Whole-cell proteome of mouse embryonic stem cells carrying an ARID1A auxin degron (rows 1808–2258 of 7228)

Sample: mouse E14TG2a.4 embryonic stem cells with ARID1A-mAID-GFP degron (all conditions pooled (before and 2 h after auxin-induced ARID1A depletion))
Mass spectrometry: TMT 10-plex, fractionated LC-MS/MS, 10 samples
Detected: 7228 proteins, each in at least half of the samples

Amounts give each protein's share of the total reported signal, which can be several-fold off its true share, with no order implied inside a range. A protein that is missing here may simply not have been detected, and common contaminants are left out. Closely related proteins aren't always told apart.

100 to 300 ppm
Aaas (Aladin) [P58742]; Abcd3 (ATP-binding cassette sub-family D member 3) [P55096]; Acadvl (Very long-chain specific acyl-CoA dehydrogenase, mitochondrial) [P50544]; Aco1 (Cytoplasmic aconitate hydratase) [P28271]; Acsl3 (Fatty acid CoA ligase Acsl3) [Q9CZW4]; Actr1a (Alpha-centractin) [P61164]; Adi1 (Acireductone dioxygenase) [Q99JT9]; Agk (Acylglycerol kinase, mitochondrial) [Q9ESW4]; Akr1b8 (Aldose reductase-related protein 2) [P45377]; Aldh16a1 (Aldehyde dehydrogenase family 16 member A1) [Q571I9]; Aldh4a1 (Delta-1-pyrroline-5-carboxylate dehydrogenase, mitochondrial) [Q8CHT0]; Amt (Aminomethyltransferase, mitochondrial) [Q8CFA2]; Anapc5 (Anaphase-promoting complex subunit 5) [Q8BTZ4]; Anpep (Aminopeptidase N) [P97449]; Appl1 (DCC-interacting protein 13-alpha) [Q8K3H0]; Arf1/Arf3 (ADP-ribosylation factor 1) [P84078]; Arglu1 (Arginine and glutamate-rich protein 1) [Q3UL36]; Atf7ip (Activating transcription factor 7-interacting protein 1) [Q7TT18]; Brca2 (Breast cancer type 2 susceptibility protein homolog) [P97929]; Brd2 (Bromodomain-containing protein 2) [Q7JJ13]; Caskin2 (Caskin-2) [Q8VHK1]; Casp3 (Caspase-3) [P70677]; Ccdc25 (Coiled-coil domain-containing protein 25) [Q78PG9]; Ccdc6 (Coiled-coil domain-containing protein 6) [D3YZP9]; Ccnt1 (Cyclin-T1) [Q9QWV9]; Cdc27 (Cell division cycle protein 27 homolog) [A2A6Q5]; Cdc42bpb (Serine/threonine-protein kinase MRCK beta) [Q7TT50]; Cdk5rap3 (CDK5 regulatory subunit-associated protein 3) [Q99LM2]; Cetn3 (Centrin-3) [O35648]; Chd2 (Chromodomain-helicase-DNA-binding protein 2) [E9PZM4].
Chtf18 (Chromosome transmission fidelity protein 18 homolog) [Q8BIW9]; Ciao1 (Probable cytosolic iron-sulfur protein assembly protein CIAO1) [Q99KN2]; Clns1a (Methylosome subunit pICln) [Q61189]; Clpp (ATP-dependent Clp protease proteolytic subunit, mitochondrial) [O88696]; Cltb (Clathrin light chain B) [Q6IRU5]; Cnot10 (CCR4-NOT transcription complex subunit 10) [Q8BH15]; Cnot2 (CCR4-NOT transcription complex subunit 2) [Q8C5L3]; Cope (Coatomer subunit epsilon) [O89079]; Cox17 (Cytochrome c oxidase copper chaperone) [P56394]; Crabp1 (Cellular retinoic acid-binding protein 1) [P62965]; Crmp1 (Dihydropyrimidinase-related protein 1) [P97427]; Csnk1a1 (Casein kinase I isoform alpha) [Q8BK63]; Cwf19l1 (CWF19-like protein 1) [Q8CI33]; Cyc1 (Cytochrome c1, heme protein, mitochondrial) [Q9D0M3]; Dazap1 (DAZ-associated protein 1) [Q9JII5]; Dcakd (Dephospho-CoA kinase domain-containing protein) [Q8BHC4]; Dctpp1 (dCTP pyrophosphatase 1) [Q9QY93]; Ddah2 (Putative hydrolase DDAH2) [Q99LD8]; Ddi2 (Protein DDI1 homolog 2) [A2ADY9]; Ddx41 (Probable ATP-dependent RNA helicase DDX41) [Q91VN6]; Ddx49 (Probable ATP-dependent RNA helicase DDX49) [Q4FZF3]; Ddx50 (ATP-dependent RNA helicase DDX50) [Q99MJ9]; Decr1 (2,4-dienoyl-CoA reductase [(3E)-enoyl-CoA-producing], mitochondrial) [Q9CQ62]; Dhodh (Dihydroorotate dehydrogenase (quinone), mitochondrial) [O35435]; Dimt1 (Dimethyladenosine transferase) [Q9D0D4]; Dnaaf5 (Dynein axonemal assembly factor 5) [B9EJR8]; Dnaja3 (DnaJ homolog subfamily A member 3, mitochondrial) [Q99M87]; Dnajc21 (DnaJ homolog subfamily C member 21) [E9Q8D0]; Dnajc9 (DnaJ homolog subfamily C member 9) [Q91WN1]; Dppa4 (Developmental pluripotency-associated protein 4) [Q8CCG4].
Dynlrb1 (Dynein light chain roadblock-type 1) [P62627]; Enoph1 (Enolase-phosphatase E1) [Q8BGB7]; Epb41l1 (Band 4.1-like protein 1) [Q9Z2H5]; Eras (GTPase ERas) [Q7TN89]; Erc1 (ELKS/Rab6-interacting/CAST family member 1) [Q99MI1]; Fastkd2 (FAST kinase domain-containing protein 2, mitochondrial) [Q922E6]; Fgd1 (FYVE, RhoGEF and PH domain-containing protein 1) [P52734]; Fnbp4 (Formin-binding protein 4) [Q6ZQ03]; Folr1 (Folate receptor alpha) [P35846]; Frg1 (Protein FRG1) [P97376]; Fto (Alpha-ketoglutarate-dependent dioxygenase FTO) [Q8BGW1]; Gab1 (GRB2-associated-binding protein 1) [Q9QYY0]; Git1 (ARF GTPase-activating protein GIT1) [Q68FF6]; Gna13 (Guanine nucleotide-binding protein subunit alpha-13) [P27601]; Golga3 (Golgin subfamily A member 3) [P55937]; Grhpr (Glyoxylate reductase/hydroxypyruvate reductase) [Q91Z53]; Guk1 (Guanylate kinase) [Q64520]; Hdac2 (Histone deacetylase 2) [P70288]; Hebp1 (Heme-binding protein 1) [Q9R257]; Hexim1 (Protein HEXIM1) [Q8R409]; Hmgn2 (Non-histone chromosomal protein HMG-17) [P09602]; Hook1 (Protein Hook homolog 1) [Q8BIL5]; Hsd17b10 (3-hydroxyacyl-CoA dehydrogenase type-2) [O08756]; Hsd17b11 (Estradiol 17-beta-dehydrogenase 11) [Q9EQ06]; Hsd17b12 (Very-long-chain 3-oxoacyl-CoA reductase) [O70503]; Hspbap1 (HSPB1-associated protein 1) [Q8BK58]; Impa2 (Inositol monophosphatase 2) [Q91UZ5]; Impact (Protein IMPACT) [O55091]; Irf2bpl (Probable E3 ubiquitin-protein ligase IRF2BPL) [Q8K3X4]; Knop1 (Lysine-rich nucleolar protein 1) [Q9Z2Q2].
Llgl2 (LLGL scribble cell polarity complex component 2) [Q3TJ91]; Lsm12 (Protein LSM12) [Q9D0R8]; Lsm4 (U6 snRNA-associated Sm-like protein LSm4) [Q9QXA5]; M6pr (Cation-dependent mannose-6-phosphate receptor) [P24668]; Mak16 (Protein MAK16 homolog) [Q8BGS0]; Maoa (Amine oxidase [flavin-containing] A) [Q64133]; Map2k1 (Dual specificity mitogen-activated protein kinase kinase 1) [P31938]; Marcks (Myristoylated alanine-rich C-kinase substrate) [P26645]; Mark2 (Serine/threonine-protein kinase MARK2) [Q05512]; Med23 (Mediator of RNA polymerase II transcription subunit 23) [Q80YQ2]; Mme (Neprilysin) [Q61391]; Mms22l (Protein MMS22-like) [B1AUR6]; Mnat1 (CDK-activating kinase assembly factor MAT1) [P51949]; Morc2a (ATPase MORC2A) [Q69ZX6]; Mpst (3-mercaptopyruvate sulfurtransferase) [Q99J99]; Mre11 (Double-strand break repair protein MRE11) [Q61216]; Mri1 (Methylthioribose-1-phosphate isomerase) [Q9CQT1]; Mrpl3 (Large ribosomal subunit protein uL3m) [Q99N95]; Mrps27 (Small ribosomal subunit protein mS27) [Q8BK72]; Mrps28 (Small ribosomal subunit protein bS1m) [Q9CY16]; Mrps31 (Small ribosomal subunit protein mS31) [Q61733]; Mtcl1 (Microtubule cross-linking factor 1) [Q3UHU5]; Mtmr7 (Phosphatidylinositol-3-phosphate phosphatase MTMR7) [Q9Z2C9]; Mtx2 (Metaxin-2) [O88441]; Myl12b/Myl9 (Myosin regulatory light chain 12B) [Q3THE2]; Ncln (BOS complex subunit NCLN) [Q8VCM8]; Ncoa3 (Nuclear receptor coactivator 3) [O09000]; Ndc1 (Nucleoporin NDC1) [Q8VCB1]; Ndufa8 (NADH dehydrogenase [ubiquinone] 1 alpha subcomplex subunit 8) [Q9DCJ5]; Nfrkb (Nuclear factor related to kappa-B-binding protein) [Q6PIJ4].
Nid2 (Nidogen-2) [O88322]; Nol7 (U3 small nucleolar RNA-associated protein NOL7) [Q9D7Z3]; Nosip (Nitric oxide synthase-interacting protein) [Q9D6T0]; Nudcd3 (NudC domain-containing protein 3) [Q8R1N4]; Nudt9 (ADP-ribose pyrophosphatase, mitochondrial) [Q8BVU5]; Nup35 (Nucleoporin NUP35) [Q8R4R6]; Osbpl1a (Oxysterol-binding protein-related protein 1) [Q91XL9]; Pals2 (Protein PALS2) [Q9JLB0]; Pdcd4 (Programmed cell death protein 4) [Q61823]; Pdlim5 (PDZ and LIM domain protein 5) [Q8CI51]; Pik3r4 (Phosphoinositide 3-kinase regulatory subunit 4) [Q8VD65]; Pin4 (Peptidyl-prolyl cis-trans isomerase NIMA-interacting 4) [Q9CWW6]; Pitpna (Phosphatidylinositol transfer protein alpha isoform) [P53810]; Pkn2 (Serine/threonine-protein kinase N2) [Q8BWW9]; Plk1 (Serine/threonine-protein kinase PLK1) [Q07832]; Pmpcb (Mitochondrial-processing peptidase subunit beta) [Q9CXT8]; Pola2 (DNA polymerase alpha subunit B) [P33611]; Pold2 (DNA polymerase delta subunit 2) [O35654]; Polr1e (DNA-directed RNA polymerase I subunit RPA49) [Q8K202]; Ppil4 (Peptidyl-prolyl cis-trans isomerase-like 4) [Q9CXG3]; Ppm1a (Protein phosphatase 1A) [P49443]; Ppp1cb (Serine/threonine-protein phosphatase PP1-beta catalytic subunit) [P62141]; Ppp1r2 (Protein phosphatase inhibitor 2) [Q9DCL8]; Ppp4r2 (Serine/threonine-protein phosphatase 4 regulatory subunit 2) [Q0VGB7]; Pqbp1 (Polyglutamine-binding protein 1) [Q91VJ5]; Prkar2a (cAMP-dependent protein kinase type II-alpha regulatory subunit) [P12367]; Prps2 (Ribose-phosphate pyrophosphokinase 2) [Q9CS42]; Prpsap1 (Phosphoribosyl pyrophosphate synthase-associated protein 1) [Q9D0M1]; Pus1 (Pseudouridylate synthase 1 homolog) [Q9WU56]; Rab10 (Ras-related protein Rab-10) [P61027].
Rab3gap2 (Rab3 GTPase-activating protein non-catalytic subunit) [Q8BMG7]; Rab5a (Ras-related protein Rab-5A) [Q9CQD1]; Rab6a (Ras-related protein Rab-6A) [P35279]; Rab7a (Ras-related protein Rab-7a) [P51150]; Rabgap1 (Rab GTPase-activating protein 1) [A2AWA9]; Rars2 (Probable arginine--tRNA ligase, mitochondrial) [Q3U186]; Rbbp5 (Retinoblastoma-binding protein 5) [Q8BX09]; Rbm22 (Pre-mRNA-splicing factor RBM22) [Q8BHS3]; Rbm34 (RNA-binding protein 34) [Q8C5L7]; Rcn2 (Reticulocalbin-2) [Q8BP92]; Rnpep (Aminopeptidase B) [Q8VCT3]; Rpl36 (Large ribosomal subunit protein eL36) [P47964]; Rpl7l1 (Large ribosomal subunit protein uL30-like 1) [Q9D8M4]; Rrp15 (RRP15-like protein) [Q9CYX7]; Rrp7a (Ribosomal RNA-processing protein 7 homolog A) [Q9D1C9]; Samm50 (Sorting and assembly machinery component 50 homolog) [Q8BGH2]; Sec22b (Vesicle-trafficking protein SEC22b) [O08547]; Sec62 (Translocation protein SEC62) [Q8BU14]; Serpinb6 (Serpin B6) [Q60854]; Sgo2a (Shugoshin 2A) [Q7TSY8]; Slc16a1 (Monocarboxylate transporter 1) [P53986]; Smap (Small acidic protein) [Q9R0P4]; Smarcb1 (SWI/SNF-related matrix-associated actin-dependent regulator of chromatin subfamily B member 1) [Q9Z0H3]; Smc5 (Structural maintenance of chromosomes protein 5) [Q8CG46]; Smc6 (Structural maintenance of chromosomes protein 6) [Q924W5]; Sntb2 (Beta-2-syntrophin) [Q61235]; Spag7 (Sperm-associated antigen 7) [Q7TNE3]; Spr (Sepiapterin reductase) [Q64105]; Srpra (Signal recognition particle receptor subunit alpha) [Q9DBG7]; Supv3l1 (ATP-dependent RNA helicase SUPV3L1, mitochondrial) [Q80YD1].
Taf6 (Transcription initiation factor TFIID subunit 6) [Q62311]; Tcf20 (Transcription factor 20) [Q9EPQ8]; Tecr (Very-long-chain enoyl-CoA reductase) [Q9CY27]; Thoc3 (THO complex subunit 3) [Q8VE80]; Tigar (Fructose-2,6-bisphosphatase TIGAR) [Q8BZA9]; Tle3 (Transducin-like enhancer protein 3) [Q08122]; Tmem214 (Transmembrane protein 214) [Q8BM55]; Top3b (DNA topoisomerase 3-beta-1) [Q9Z321]; Trmt10c (tRNA methyltransferase 10 homolog C) [Q3UFY8]; Tsn (Translin) [Q62348]; Tuba3a (Tubulin alpha-3 chain) [P05214]; Uap1l1 (UDP-N-acetylhexosamine pyrophosphorylase-like protein 1) [Q3TW96]; Ube2q1 (Ubiquitin-conjugating enzyme E2 Q1) [Q7TSS2]; Ube2z (Ubiquitin-conjugating enzyme E2 Z) [Q3UE37]; Ube3c (Ubiquitin-protein ligase E3C) [Q80U95]; Ubr7 (Putative E3 ubiquitin-protein ligase UBR7) [Q8BU04]; Usp26 (Ubiquitin carboxyl-terminal hydrolase 26) [Q99MX1]; Usp36 (Ubiquitin carboxyl-terminal hydrolase 36) [B1AQJ2]; Vac14 (Protein VAC14 homolog) [Q80WQ2]; Vapb (Vesicle-associated membrane protein-associated protein B) [Q9QY76]; Vasp (Vasodilator-stimulated phosphoprotein) [P70460]; Vps13c (Intermembrane lipid transfer protein VPS13C) [Q8BX70]; Vps25 (Vacuolar protein-sorting-associated protein 25) [Q9CQ80]; Vps36 (Vacuolar protein-sorting-associated protein 36) [Q91XD6]; Washc4 (WASH complex subunit 4) [Q3UMB9]; Wdr55 (WD repeat-containing protein 55) [Q9CX97]; Wdr74 (WD repeat-containing protein 74) [Q8VCG3]; Wdr76 (WD repeat-containing protein 76) [A6PWY4]; Ylpm1 (YLP motif-containing protein 1) [Q9R0I7]; Ythdc1 (YTH domain-containing protein 1) [E9Q5K9].
Zc3h13 (Zinc finger CCCH domain-containing protein 13) [E9Q784]; Zc3h14 (Zinc finger CCCH domain-containing protein 14) [Q8BJ05]; Zfp57 (Zinc finger protein 57) [Q8C6P8]; Znf598 (E3 ubiquitin-protein ligase ZNF598) [Q80YR4].

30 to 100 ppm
Aars2 (Alanine--tRNA ligase, mitochondrial) [Q14CH7]; Abcb7 (Iron-sulfur clusters transporter ABCB7, mitochondrial) [Q61102]; Acat1 (Acetyl-CoA acetyltransferase, mitochondrial) [Q8QZT1]; Acot1 (Acyl-coenzyme A thioesterase 1) [O55137]; Actbl2 (Beta-actin-like protein 2) [Q8BFZ3]; Add3 (Gamma-adducin) [Q9QYB5]; Apobec3 (DNA dC->dU-editing enzyme APOBEC-3) [Q99J72]; Araf (Serine/threonine-protein kinase A-Raf) [P04627]; Arap1 (Arf-GAP with Rho-GAP domain, ANK repeat and PH domain-containing protein 1) [Q4LDD4]; Arf6 (ADP-ribosylation factor 6) [P62331]; Arhgap35 (Rho GTPase-activating protein 35) [Q91YM2]; Arid1a (AT-rich interactive domain-containing protein 1A) [A2BH40]; Armc8 (Armadillo repeat-containing protein 8) [Q9DBR3]; Armt1 (Damage-control phosphatase ARMT1) [A6H630]; Asl (Argininosuccinate lyase) [Q91YI0]; Asph (Aspartyl/asparaginyl beta-hydroxylase) [Q8BSY0]; Atad2 (ATPase family AAA domain-containing protein 2) [Q8CDM1]; Atl2 (Atlastin-2) [Q6PA06]; Atm (Serine-protein kinase ATM) [Q62388]; Atp5mg (ATP synthase F(0) complex subunit g, mitochondrial) [Q9CPQ8]; Atp5pf (ATP synthase peripheral stalk subunit F6, mitochondrial) [P97450]; Atp6v1f (V-type proton ATPase subunit F) [Q9D1K2]; Aurka (Aurora kinase A) [P97477]; Bag1 (BAG family molecular chaperone regulator 1) [Q60739]; Bcas3 (BCAS3 microtubule associated cell migration factor) [Q8CCN5]; Bub1 (Mitotic checkpoint serine/threonine-protein kinase BUB1) [O08901]; Camsap3 (Calmodulin-regulated spectrin-associated protein 3) [Q80VC9]; Capn1 (Calpain-1 catalytic subunit) [O35350]; Ccdc12 (Coiled-coil domain-containing protein 12) [Q8R344].
Ccdc124 (Coiled-coil domain-containing protein 124) [Q9D8X2]; Ccdc43 (Coiled-coil domain-containing protein 43) [Q9CR29]; Ccna2 (Cyclin-A2) [P51943]; Ccnk (Cyclin-K) [O88874]; Cd9 (CD9 antigen) [P40240]; Cdk4 (Cyclin-dependent kinase 4) [P30285]; Cgn (Cingulin) [P59242]; Chaf1a (Chromatin assembly factor 1 subunit A) [Q9QWF0]; Chchd3 (MICOS complex subunit Mic19) [Q9CRB9]; Chek1 (Serine/threonine-protein kinase Chk1) [O35280]; Cmpk1 (UMP-CMP kinase) [Q9DBP5]; Cnn2 (Calponin-2) [Q08093]; Cnot9 (CCR4-NOT transcription complex subunit 9) [Q9JKY0]; Cog4 (Conserved oligomeric Golgi complex subunit 4) [Q8R1U1]; Coro7 (Coronin-7) [Q9D2V7]; Creld2 (Protein disulfide isomerase Creld2) [Q9CYA0]; Crk (Adapter molecule crk) [Q64010]; Cstb (Cystatin-B) [Q62426]; Ctsa (Lysosomal protective protein) [P16675]; Ctsb (Cathepsin B) [P10605]; Czib (CXXC motif containing zinc binding protein) [Q8BHG2]; Dap3 (Small ribosomal subunit protein mS29) [Q9ER88]; Dazl (Deleted in azoospermia-like) [Q64368]; Dcp1a (mRNA-decapping enzyme 1A) [Q91YD3]; Diaph3 (Protein diaphanous homolog 3) [Q9Z207]; Dmd (Dystrophin) [P11531]; Dna2 (DNA replication ATP-dependent helicase/nuclease DNA2) [Q6ZQJ5]; Eea1 (Early endosome antigen 1) [Q8BL66]; Eif1ad (Probable RNA-binding protein EIF1AD) [Q3THJ3].
Eif1ax (Eukaryotic translation initiation factor 1A, X-chromosomal) [Q8BMJ3]; Eif4a2 (Eukaryotic initiation factor 4A-II) [P10630]; Eloa (Elongin-A) [Q8CB77]; Emb (Embigin) [P21995]; Epb41 (Protein 4.1) [P48193]; Epha4 (Ephrin type-A receptor 4) [Q03137]; Ercc3 (General transcription and DNA repair factor IIH helicase/translocase subunit XPB) [P49135]; Ermp1 (Endoplasmic reticulum metallopeptidase 1) [Q3UVK0]; Esco2 (N-acetyltransferase ESCO2) [Q8CIB9]; Exosc3 (Exosome complex component RRP40) [Q7TQK4]; Fam98b (Protein FAM98B) [Q80VD1]; Fbxo15 (F-box only protein 15) [Q9QZN0]; Fbxo30 (F-box only protein 30) [Q8BJL1]; Fip1l1 (Pre-mRNA 3'-end-processing factor FIP1) [Q9D824]; Fkbp1a (Peptidyl-prolyl cis-trans isomerase FKBP1A) [P26883]; Flii (Protein flightless-1 homolog) [Q9JJ28]; Fmr1 (Fragile X messenger ribonucleoprotein 1) [P35922]; Fpgs (Folylpolyglutamate synthase, mitochondrial) [P48760]; Gaa (Lysosomal alpha-glucosidase) [P70699]; Gid8 (Glucose-induced degradation protein 8 homolog) [Q9D7M1]; Gmfb (Glia maturation factor beta) [Q9CQI3]; Gna11 (Guanine nucleotide-binding protein subunit alpha-11) [P21278]; Gnpnat1 (Glucosamine 6-phosphate N-acetyltransferase) [Q9JK38]; Gtf2h2 (General transcription factor IIH subunit 2) [Q9JIB4]; Gtf3c5 (General transcription factor 3C polypeptide 5) [Q8R2T8]; Haus1 (HAUS augmin-like complex subunit 1) [Q8BHX1]; Haus3 (HAUS augmin-like complex subunit 3) [Q8QZX2]; Helz (Probable helicase with zinc finger domain) [Q6DFV5]; Hmox1 (Heme oxygenase 1) [P14901].
Hpcal1 (Hippocalcin-like protein 1) [P62748]; Hspa1b (Heat shock 70 kDa protein 1B) [P17879]; Ice1 (Little elongation complex subunit 1) [E9Q286]; Imp3 (U3 small nucleolar ribonucleoprotein protein IMP3) [Q921Y2]; Ints7 (Integrator complex subunit 7) [Q7TQK1]; Iqgap2 (Ras GTPase-activating-like protein IQGAP2) [Q3UQ44]; Isg20l2 (Interferon-stimulated 20 kDa exonuclease-like 2) [Q3U1G5]; Isoc2a (Isochorismatase domain-containing protein 2A) [P85094]; Itch (E3 ubiquitin-protein ligase Itchy) [Q8C863]; Itga5 (Integrin alpha-5) [P11688]; Kank2 (KN motif and ankyrin repeat domain-containing protein 2) [Q8BX02]; Kif1b (Kinesin-like protein KIF1B) [Q60575]; Klf5 (Krueppel-like factor 5) [Q9Z0Z7]; Kpna6 (Importin subunit alpha-7) [O35345]; Kri1 (Protein KRI1 homolog) [Q8VDQ9]; Lgals3 (Galectin-3) [P16110]; Lin7c (Protein lin-7 homolog C) [O88952]; Mad2l1 (Mitotic spindle assembly checkpoint protein MAD2A) [Q9Z1B5]; Map3k4 (Mitogen-activated protein kinase kinase kinase 4) [O08648]; Mbd3 (Methyl-CpG-binding domain protein 3) [Q9Z2D8]; Mcam (Cell surface glycoprotein MUC18) [Q8R2Y2]; Mdp1 (Magnesium-dependent phosphatase 1) [Q9D967]; Mettl3 (N(6)-adenosine-methyltransferase catalytic subunit METTL3) [Q8C3P7]; Mfap1b/Mfap1a (Microfibrillar-associated protein 1B) [C0HKD9]; Mfge8 (Lactadherin) [P21956]; Mix23 (Protein MIX23) [Q8R3Q6]; Mob1b (MOB kinase activator 1B) [Q8BPB0]; Morc1 (MORC family CW-type zinc finger protein 1) [Q9WVL5]; Mpp7 (MAGUK p55 subfamily member 7) [Q8BVD5].
Mrpl13 (Large ribosomal subunit protein uL13m) [Q9D1P0]; Mrpl46 (Large ribosomal subunit protein mL46) [Q9EQI8]; Mrps34 (Small ribosomal subunit protein mS34) [Q9JIK9]; Mthfd2 (Bifunctional methylenetetrahydrofolate dehydrogenase/cyclohydrolase, mitochondrial) [P18155]; Mtpn (Myotrophin) [P62774]; Mtss1 (Protein MTSS 1) [Q8R1S4]; Mvd (Diphosphomevalonate decarboxylase) [Q99JF5]; Myof (Myoferlin) [Q69ZN7]; Nae1 (NEDD8-activating enzyme E1 regulatory subunit) [Q8VBW6]; Nanp (N-acylneuraminate-9-phosphatase) [Q9CPT3]; Ncor1 (Nuclear receptor corepressor 1) [Q60974]; Ndufa13 (NADH dehydrogenase [ubiquinone] 1 alpha subcomplex subunit 13) [Q9ERS2]; Ndufs2 (NADH dehydrogenase [ubiquinone] iron-sulfur protein 2, mitochondrial) [Q91WD5]; Ndufs6 (NADH dehydrogenase [ubiquinone] iron-sulfur protein 6, mitochondrial) [P52503]; Ndufs8 (NADH dehydrogenase [ubiquinone] iron-sulfur protein 8, mitochondrial) [Q8K3J1]; Ndufv2 (NADH dehydrogenase [ubiquinone] flavoprotein 2, mitochondrial) [Q9D6J6]; Nelfb (Negative elongation factor B) [Q8C4Y3]; Nelfcd (Negative elongation factor D) [Q922L6]; Nfu1 (NFU1 iron-sulfur cluster scaffold homolog, mitochondrial) [Q9QZ23]; Nif3l1 (NIF3-like protein 1) [Q9EQ80]; Nnt (NAD(P) transhydrogenase, mitochondrial) [Q61941]; Nom1 (Nucleolar MIF4G domain-containing protein 1) [Q3UFM5]; Nop53 (Ribosome biogenesis protein NOP53) [Q8BK35]; Nucks1 (Nuclear ubiquitous casein and cyclin-dependent kinase substrate 1) [Q80XU3]; Nudt16l1 (Tudor-interacting repair regulator protein) [Q8VHN8]; Oxnad1 (Oxidoreductase NAD-binding domain-containing protein 1) [Q8VE38]; Parp2 (Poly [ADP-ribose] polymerase 2) [O88554]; Parvb (Beta-parvin) [Q9ES46]; Pcmt1 (Protein-L-isoaspartate(D-aspartate) O-methyltransferase) [P23506].
Pdcd2 (Programmed cell death protein 2) [P46718]; Pdcl3 (Phosducin-like protein 3) [Q8BVF2]; Pgm1 (Phosphoglucomutase-1) [Q9D0F9]; Phip (PH-interacting protein) [Q8VDD9]; Pi4ka (Phosphatidylinositol 4-kinase alpha) [E9Q3L2]; Plekha7 (Pleckstrin homology domain-containing family A member 7) [Q3UIL6]; Plod3 (Multifunctional procollagen lysine hydroxylase and glycosyltransferase LH3) [Q9R0E1]; Pmm1 (Phosphomannomutase 1) [O35621]; Poglut1 (Protein O-glucosyltransferase 1) [Q8BYB9]; Ppfibp1 (Liprin-beta-1) [Q8C8U0]; Ppp4r1 (Serine/threonine-protein phosphatase 4 regulatory subunit 1) [Q8K2V1]; Prim2 (DNA primase large subunit) [P33610]; Prkar1a (cAMP-dependent protein kinase type I-alpha regulatory subunit) [Q9DBC7]; Psmg1 (Proteasome assembly chaperone 1) [Q9JK23]; Ptpn2 (Tyrosine-protein phosphatase non-receptor type 2) [Q06180]; Ptpn6 (Tyrosine-protein phosphatase non-receptor type 6) [P29351]; Ptrh2 (Peptidyl-tRNA hydrolase 2, mitochondrial) [Q8R2Y8]; Pycard (Apoptosis-associated speck-like protein containing a CARD) [Q9EPB4]; Pycr3 (Pyrroline-5-carboxylate reductase 3) [Q9DCC4]; Pym1 (Partner of Y14 and mago) [Q8CHP5]; Q3TQI7 (Splicing factor C9orf78 homolog); Q9D937 (Uncharacterized protein C11orf98 homolog); Rab14 (Ras-related protein Rab-14) [Q91V41]; Rabep2 (Rab GTPase-binding effector protein 2) [Q91WG2]; Rabggta (Geranylgeranyl transferase type-2 subunit alpha) [Q9JHK4]; Rala (Ras-related protein Ral-A) [P63321]; Rbm3 (RNA-binding protein 3) [O89086]; Rbpms (RNA-binding protein with multiple splicing) [Q9WVB0]; Relch (RAB11-binding protein RELCH) [Q148V7].
Rexo4 (RNA exonuclease 4) [Q6PAQ4]; Rnaseh2c (Ribonuclease H2 subunit C) [Q9CQ18]; Rnf40 (E3 ubiquitin-protein ligase BRE1B) [Q3U319]; Rock1 (Rho-associated protein kinase 1) [P70335]; Rpusd2 (Pseudouridylate synthase RPUSD2) [Q149F1]; Rras2 (Ras-related protein R-Ras2) [P62071]; Sar1a (Small COPII coat GTPase SAR1A) [P36536]; Sars2 (Serine--tRNA ligase, mitochondrial) [Q9JJL8]; Setd1a (Histone-lysine N-methyltransferase SETD1A) [E9PYH6]; Setd3 (Actin-histidine N-methyltransferase) [Q91WC0]; Ska1 (SKA complex subunit 1) [Q9CPV1]; Sox2 (Transcription factor SOX-2) [P48432]; Spc25 (Kinetochore protein Spc25) [Q3UA16]; Spin1 (Spindlin-1) [Q61142]; Spout1 (28S rRNA (uridine-N(3))-methyltransferase) [Q3UHX9]; Spryd4 (SPRY domain-containing protein 4) [Q91WK1]; Srp9 (Signal recognition particle 9 kDa protein) [P49962]; Srrm1 (Serine/arginine repetitive matrix protein 1) [Q52KI8]; Srsf9 (Serine/arginine-rich splicing factor 9) [Q9D0B0]; Ssr3 (Translocon-associated protein subunit gamma) [Q9DCF9]; Ssu72 (RNA polymerase II subunit A C-terminal domain phosphatase SSU72) [Q9CY97]; Stxbp2 (Syntaxin-binding protein 2) [Q64324]; Suclg1 (Succinate--CoA ligase [ADP/GDP-forming] subunit alpha, mitochondrial) [Q9WUM5]; Sumo1 (Small ubiquitin-related modifier 1) [P63166]; Swi5 (DNA repair protein SWI5 homolog) [Q8K3D3]; Tcea3 (Transcription elongation factor A protein 3) [P23881]; Tdp1 (Tyrosyl-DNA phosphodiesterase 1) [Q8BJ37]; Tgs1 (Trimethylguanosine synthase) [Q923W1]; Thoc5 (THO complex subunit 5 homolog) [Q8BKT7].
Thoc7 (THO complex subunit 7 homolog) [Q7TMY4]; Timm8a1 (Mitochondrial import inner membrane translocase subunit Tim8 A) [Q9WVA2]; Tma16 (Translation machinery-associated protein 16) [Q9CR02]; Tollip (Toll-interacting protein) [Q9QZ06]; Tonsl (Tonsoku-like protein) [Q6NZL6]; Tpd52l2 (Tumor protein D54) [Q9CYZ2]; Trmt1l (tRNA (guanine(27)-N(2))-dimethyltransferase) [A2RSY6]; Trmt6 (tRNA (adenine(58)-N(1))-methyltransferase non-catalytic subunit TRM6) [Q8CE96]; Tst (Thiosulfate sulfurtransferase) [P52196]; Ttc4 (Tetratricopeptide repeat protein 4) [Q8R3H9]; Tubb6 (Tubulin beta-6 chain) [Q922F4]; Tut4 (Terminal uridylyltransferase 4) [B2RX14]; Txndc9 (Thioredoxin domain-containing protein 9) [Q9CQ79]; Txnl4a (Thioredoxin-like protein 4A) [P83877]; Uba1y (Ubiquitin-like modifier-activating enzyme 1 Y) [P31254]; Ube2k (Ubiquitin-conjugating enzyme E2 K) [P61087]; Ubl4a (Ubiquitin-like protein 4A) [P21126]; Ubl7 (Ubiquitin-like protein 7) [Q91W67]; Ubqln2 (Ubiquilin-2) [Q9QZM0]; Ugdh (UDP-glucose 6-dehydrogenase) [O70475]; Ugp2 (UTP--glucose-1-phosphate uridylyltransferase) [Q91ZJ5]; Urod (Uroporphyrinogen decarboxylase) [P70697]; Usp8 (Ubiquitin carboxyl-terminal hydrolase 8) [Q80U87]; Utp3 (Something about silencing protein 10) [Q9JI13]; Vcpip1 (Deubiquitinating protein VCPIP1) [Q8CDG3]; Vps33b (Vacuolar protein sorting-associated protein 33B) [P59016]; Wtap (Pre-mRNA-splicing regulator WTAP) [Q9ER69]; Zdbf2 (DBF4-type zinc finger-containing protein 2 homolog) [Q5SS00]; Znf106 (Zinc finger protein 106) [O88466].
Znf281 (Zinc finger protein 281) [Q99LI5]; Znf532 (Zinc finger protein 532) [Q6NXK2]; Zranb2 (Zinc finger Ran-binding domain-containing protein 2) [Q9R020]; Zscan10 (Zinc finger and SCAN domain-containing protein 10) [Q3URR7]; Zwilch (Protein zwilch homolog) [Q8R060].